== ARHGAP18, Rho GTPase-activating protein 18 in Homo sapiens (entries 1 to 213 of 640) ==

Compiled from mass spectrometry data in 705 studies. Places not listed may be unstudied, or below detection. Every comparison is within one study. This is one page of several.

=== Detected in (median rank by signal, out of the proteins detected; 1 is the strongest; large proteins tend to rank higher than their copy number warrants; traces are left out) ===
• THP-1 macrophages (Homo sapiens with Vaccinia virus)	#340 of 7200 (1 study)
• nasal epithelium ALI culture	#270 of 4300 (1 study)
• nasal epithelium ALI culture (Homo sapiens with Severe acute respiratory syndrome coronavirus 2)	#300 of 4300 (1 study)
• platelets	#260 of 3100 (7 studies, 190 to 1100)
• skin-derived mast cells	#360 of 4100 (1 study)
• blood platelets	#250 of 1900 (3 studies, 130 to 290)
• sputum	#290 of 2600 (1 study)
• small airway	#310 of 2600 (1 study)
• MDA-MB-231-LM2 cells	#520 of 5600 (1 study)
• endothelial cells	#460 of 4300 (1 study)
• LM2 cells	#620 of 7400 (1 study)
• honeycomb cyst airway	#430 of 3500 (1 study)
• cholangiocytes	#660 of 7500 (1 study)
• air-liquid interface bronchial epithelial cultures (Homo sapiens with Rhinovirus C)	#340 of 1900 (1 study)
• blastocyst	#620 of 5800 (1 study)
• SNU-C5 cells (Homo sapiens with Escherichia coli)	#800 of 9100 (1 study)
• lung microvascular endothelial cells	#580 of 4600 (1 study)
• giant cell tumor of bone cells	#740 of 7000 (1 study)
• foreskin fibroblasts	#760 of 7200 (1 study)
• SNU-C5 cells	#830 of 8000 (1 study)
• HFFF2 cells	#770 of 6700 (1 study)
• LS1034 cells	#920 of 7900 (1 study)
• hTERT RPE-1 cells	#880 of 7100 (3 studies, 370 to 1300)
• dermal lymphatic endothelial cells	#730 of 4600 (1 study)
• fibroblasts (Homo sapiens with Murine respirovirus)	#920 of 7300 (1 study)
• HFFF-TERT fibroblasts	#900 of 6900 (2 studies, 710 to 1100)
• ovarian clear cell carcinoma cells	#860 of 6100 (1 study)
• HepAD38 cells	#730 of 4400 (1 study)
• SW1990 cells	#930 of 7000 (1 study)
• blood serum	#410 of 1300 (1 study)
• aortic endothelial cells	#890 of 6100 (2 studies, 490 to 1300)
• intrahepatic cholangiocarcinoma cell lines	#590 of 2700 (1 study)
• cardiac endothelial cells	#1000 of 8400 (1 study)
• JJN-3 cells	#1000 of 8400 (1 study)
• HFFF-TERT fibroblasts (Homo sapiens with Vaccinia virus)	#960 of 6900 (2 studies, 690 to 1200)
• blood outgrowth endothelial cells	#1100 of 8300 (1 study)
• adipose tissue mast cells	#640 of 3000 (1 study)
• aortic smooth muscle cells	#850 of 5300 (1 study)
• HPAC cells	#760 of 4100 (2 studies, 710 to 810)
• placenta barrier model	#1000 of 7000 (1 study)
• mesenchymal stem cells	#1000 of 6900 (2 studies, 400 to 1600)
• HT-29 cells	#1000 of 7100 (6 studies, 260 to 1300)
• KM12L4a cells	#930 of 5600 (1 study)
• SNU-387 cells	#990 of 6300 (2 studies, 860 to 1100)
• lung endothelial cells	#1200 of 8500 (1 study)
• HFFF-TERT fibroblasts (Homo sapiens with human cytomegalovirus)	#970 of 5800 (1 study)
• luminal progenitor cells	#990 of 5800 (1 study)
• Calu-3 cells (Homo sapiens with Severe acute respiratory syndrome coronavirus 2)	#1100 of 7400 (4 studies, 550 to 1200)
• skin mast cells	#710 of 2900 (1 study)
• peripheral blood mononuclear cells	#1000 of 6300 (3 studies, 550 to 1300)
• cancer cell lines	#1100 of 6600 (1 study)
• renal proximal tubular epithelial cells (Homo sapiens with BK polyomavirus)	#1200 of 7500 (1 study)
• HepG2 cells	#1100 of 6400 (18 studies, middle half 890 to 1200)
• monocyte-derived dendritic cells	#630 of 2100 (1 study)
• kidney endothelial cells	#1300 of 8500 (1 study)
• OPM-2 cells	#1300 of 8100 (1 study)
• bone marrow stromal stem cells	#860 of 3700 (1 study)
• renal proximal tubular epithelial cells	#1200 of 7500 (1 study)
• nasal mucosa	#900 of 4000 (1 study)
• pleura	#1100 of 5500 (1 study)
• intestinal epithelial cell monolayers	#1100 of 5500 (1 study)
• U251 cells	#1200 of 6600 (2 studies, 870 to 1500)
• cultured breast cell line	#1200 of 6900 (1 study)
• T24 cells	#1200 of 6400 (2 studies, 940 to 1500)
• liver endothelial cells	#1400 of 8400 (1 study)
• BJ-5ta cells	#1200 of 6400 (1 study)
• brain endothelial cells	#1400 of 8500 (1 study)
• iPSC-derived microglia	#1100 of 4800 (4 studies, 800 to 1200)
• CHP-212 cells	#670 of 1900 (1 study)
• microglia	#1300 of 7200 (1 study)
• SUM159PT cells	#1200 of 5600 (5 studies, 500 to 2300)
• LX-2 cells	#1300 of 7300 (2 studies, 870 to 1800)
• low-grade serous ovarian cancer cells	#910 of 3400 (1 study)
• intestinal organoid monolayers (Homo sapiens with microbial community)	#1200 of 6300 (1 study)
• upper respiratory tract swabs (Homo sapiens with Severe acute respiratory syndrome coronavirus 2)	#550 of 1200 (1 study)
• HUVEC	#1300 of 6300 (6 studies, 830 to 1800)
• kidney tubular epithelial cells	#1500 of 9200 (1 study)
• retinal pigment epithelium	#1400 of 7100 (1 study)
• AsPC-1 cells	#1000 of 4000 (3 studies, 430 to 1100)
• HaCaT cells (Homo sapiens with Human alphaherpesvirus 1)	#1200 of 5800 (1 study)
• SUIT-2 cells	#790 of 2300 (2 studies, 780 to 800)
• Calu-3 cells	#1400 of 7400 (2 studies, 1200 to 1600)
• WM239A cells	#1400 of 7200 (1 study)
• EA.hy926 cells	#1500 of 7900 (2 studies, 1300 to 1700)
• 1321N1 cells	#1800 of 11000 (1 study)
• MRC-5 cells (Homo sapiens with Simian adenovirus Y25 with Severe acute respiratory syndrome coronavirus 2)	#1300 of 5900 (1 study)
• trophoblast stem cells	#1200 of 5200 (2 studies, 870 to 1600)
• iPSC-derived macrophages	#1100 of 4500 (4 studies, 510 to 1200)
• valve interstitial cells	#1500 of 7600 (1 study)
• SK-N-SH cells (Homo sapiens with Severe acute respiratory syndrome coronavirus 2)	#1200 of 4600 (1 study)
• synovial membrane	#1400 of 7000 (1 study)
• SW1710 cells	#860 of 2500 (1 study)
• SK-MEL-2 cells	#1400 of 6600 (1 study)
• HCT116 cells	#1300 of 5300 (33 studies, middle half 940 to 1600)
• internal thoracic artery endothelial cells	#960 of 3000 (1 study)
• SNU-423 cells	#1400 of 6600 (1 study)
• lung airway cells	#690 of 1500 (1 study)
• 1BR3-hTERT cells	#1600 of 7400 (1 study)
• SW620 cells	#1500 of 6500 (5 studies, 1100 to 2400)
• OE33 cells	#1200 of 4600 (2 studies, 1200 to 1300)
• exocrine pancreas	#1400 of 5800 (2 studies, 1100 to 1700)
• THP-1 macrophages	#1300 of 4800 (8 studies, middle half 1100 to 1600)
• endothelial colony forming cells	#1700 of 8300 (1 study)
• brain microvascular endothelial cells	#1300 of 4900 (5 studies, 750 to 1400)
• Tig120 fibroblasts	#1100 of 3500 (1 study)
• MRC-5 cells	#1300 of 4700 (2 studies, 1100 to 1500)
• PSN1 cells	#1800 of 8900 (1 study)
• RPE1 cells	#1200 of 3800 (4 studies, 880 to 1300)
• dermal microvascular endothelial cells	#1600 of 6700 (2 studies, 570 to 2500)
• iPSC-derived retinal pigment epithelium	#1700 of 7600 (1 study)
• enteroids	#1500 of 6300 (1 study)
• coronary artery endothelial cells	#1200 of 3900 (4 studies, 550 to 1800)
• cancer-associated fibroblasts	#1600 of 6700 (2 studies, 1100 to 2100)
• Huh7 cells	#1700 of 7400 (9 studies, middle half 1100 to 2900)
• vertebra bone marrow	#1400 of 5400 (1 study)
• macrophages	#1200 of 3600 (2 studies, 1000 to 1400)
• liver sinusoidal endothelial cells	#1700 of 6800 (1 study)
• pancreatic cancer cell lines	#1200 of 3500 (1 study)
• KM12SM cells	#1600 of 6700 (1 study)
• bronchoalveolar lavage fluid	#880 of 1900 (4 studies, 610 to 1000)
• CFPAC-1 cells	#930 of 2100 (1 study)
• bone marrow mesenchymal stem cells	#1500 of 5500 (2 studies, 800 to 2300)
• Hs 766T cells	#1000 of 2400 (2 studies, 920 to 1100)
• VL-17A cells	#1600 of 6100 (1 study)
• ES-2 cells	#1400 of 4800 (1 study)
• MDA-MB-231 cells	#1500 of 5100 (27 studies, middle half 1300 to 2000)
• kidney tubulointerstitium	#1700 of 6800 (1 study)
• colon organoids	#1200 of 3300 (3 studies, 1100 to 2100)
• kidney tubules	#1500 of 5000 (1 study)
• ARPE-19 cells	#1700 of 6600 (2 studies, 1000 to 2500)
• colorectal cancer organoids	#1700 of 6300 (2 studies, 1200 to 2300)
• skin fibroblasts	#1400 of 3900 (8 studies, middle half 1000 to 2200)
• soleus muscle	#1700 of 5800 (1 study)
• circulating osteoprogenitor cells	#1200 of 2900 (1 study)
• CHME3 cells	#1400 of 3800 (1 study)
• lung tumor	#1800 of 6600 (3 studies, 1800 to 2600)
• kidney cortex	#1800 of 6200 (1 study)
• umbilical vein endothelial cells	#1700 of 5400 (5 studies, 1300 to 2000)
• SW1463 cells	#2100 of 8600 (1 study)
• colon cancer cells	#1800 of 6100 (1 study)
• exocrine pancreas parenchyma	#1800 of 5900 (1 study)
• monocyte-derived macrophages	#1400 of 3900 (10 studies, middle half 1000 to 1600)
• MFM223 and MDA-MB-231 cells	#1900 of 6900 (1 study)
• kidney organoids	#1500 of 4200 (1 study)
• BJ fibroblasts	#1200 of 2500 (1 study)
• pancreas	#1600 of 4500 (5 studies, 980 to 2900)
• mammary epithelial and breast cancer cell lines	#1500 of 4300 (1 study)
• SUIT-2.028 cells	#980 of 1700 (1 study)
• KM12C cells	#1900 of 6800 (1 study)
• iPSC-derived cardioids	#1600 of 4600 (1 study)
• A549-ACE2 cells	#1800 of 6000 (2 studies, 1700 to 1900)
• urothelial cells (Homo sapiens with BK polyomavirus)	#2000 of 7500 (1 study)
• pancreatic tumor	#2100 of 8200 (2 studies, 1600 to 2700)
• Caco-2 cells	#1700 of 5200 (5 studies, 1100 to 2700)
• A549-hACE2 cells	#2000 of 6700 (1 study)
• MelJuSo cells	#1700 of 5000 (2 studies, 1400 to 2100)
• thrombus	#1000 of 1800 (2 studies, 760 to 1300)
• hESC-derived organoids	#2100 of 7200 (1 study)
• tumor-associated macrophages	#1700 of 4700 (2 studies, 600 to 2800)
• A549-hACE2 cells (Homo sapiens with Severe acute respiratory syndrome coronavirus 2)	#2000 of 6700 (1 study)
• A549-ACE2 cells (Homo sapiens with Severe acute respiratory syndrome coronavirus 2)	#1900 of 6000 (2 studies, 1900 to 2000)
• HMC3 cells	#2200 of 8200 (1 study)
• colon goblet cells	#2000 of 6800 (1 study)
• lung	#1700 of 4700 (7 studies, 790 to 3200)
• HFF-1 cells	#1800 of 5400 (3 studies, 1700 to 2200)
• mesangial cells	#2100 of 6800 (1 study)
• fibroblasts	#2100 of 6800 (5 studies, 930 to 3000)
• Huh7 cells (Homo sapiens with SARS coronavirus)	#2000 of 6500 (1 study)
• glioma stem cells	#2100 of 7000 (3 studies, 1700 to 4700)
• bone marrow plasma cells	#2000 of 5900 (1 study)
• SU.86.86 cells	#2300 of 7900 (1 study)
• H1299 cells	#2200 of 7500 (2 studies, 1300 to 3100)
• H4 neuroglioma cells	#1500 of 3500 (1 study)
• urothelial cells	#2200 of 7500 (1 study)
• trophectoderm stem cells	#1400 of 3000 (1 study)
• THP-1 cells (Homo sapiens with Mycobacterium marinum)	#1400 of 3100 (1 study)
• cardiac fibroblasts	#1500 of 3200 (2 studies, 1400 to 1500)
• H1792 cells	#1400 of 2900 (1 study)
• pericytes	#2100 of 6500 (1 study)
• pancreatic neuroendocrine neoplasm	#2200 of 7000 (1 study)
• A549 cells (Homo sapiens with Simian adenovirus Y25 with Severe acute respiratory syndrome coronavirus 2)	#2100 of 6400 (1 study)
• 3D bone model	#1500 of 3300 (1 study)
• MCF10A cells	#2300 of 7200 (5 studies, 940 to 2900)
• pericytes (Homo sapiens with Human immunodeficiency virus 1 with Severe acute respiratory syndrome coronavirus 2)	#2200 of 6500 (1 study)
• olfactory neuroepithelial cells	#1500 of 2900 (1 study)
• osteoblasts	#2300 of 7100 (1 study)
• TEX cells	#2200 of 6800 (1 study)
• melanoma	#2300 of 7400 (2 studies, 1900 to 2700)
• UT-7 cells	#2100 of 5900 (1 study)
• RPTEC/TERT1 cells	#1600 of 3300 (2 studies, 1400 to 1700)
• TIG-3 cells	#2200 of 6700 (1 study)
• HFFF2 cells (Homo sapiens with Human betaherpesvirus 5)	#2200 of 6800 (1 study)
• DLD-1 cells	#1800 of 4600 (7 studies, 1700 to 5500)
• dermal fibroblasts	#2100 of 5700 (9 studies, middle half 1800 to 2300)
• NALM-6 cells	#2500 of 8100 (1 study)
• KGN cells	#1800 of 4100 (3 studies, 1200 to 2200)
• A549 cells (Homo sapiens with Influenza A virus)	#2300 of 7100 (4 studies, 2100 to 2600)
• colorectal adenoma	#2000 of 5200 (2 studies, 1900 to 2100)
• NCI-H929 cells	#2500 of 8500 (1 study)
• pericytes (Homo sapiens with Severe acute respiratory syndrome coronavirus 2)	#2200 of 6500 (1 study)
• SK-MEL-28 cells	#2900 of 11000 (1 study)
• SK-HEP-1 cells	#1700 of 3600 (1 study)
• A549-ACE2 cells (Homo sapiens with Severe acute respiratory syndrome-related coronavirus)	#2200 of 5700 (1 study)
• Huh7 cells (Homo sapiens with MERS coronavirus)	#2400 of 6900 (1 study)
• HaCaT cells	#2600 of 8400 (3 studies, 1300 to 3300)
• GP2d cells	#2300 of 6200 (1 study)
• adrenal gland	#2400 of 6900 (2 studies, 2300 to 2500)
• MOLM-13 cells	#2500 of 7600 (2 studies, 2400 to 2600)
• NCI-H1568 cells	#2500 of 7200 (1 study)
• sonicate fluid	#1500 of 2700 (1 study)
• HFFF-TERT fibroblasts (Homo sapiens with Human betaherpesvirus 5)	#2400 of 7000 (2 studies, 1800 to 3000)
• Hep3B2.1-7 cells	#2400 of 6600 (1 study)
• tear fluid	#1600 of 2900 (2 studies, 1400 to 1700)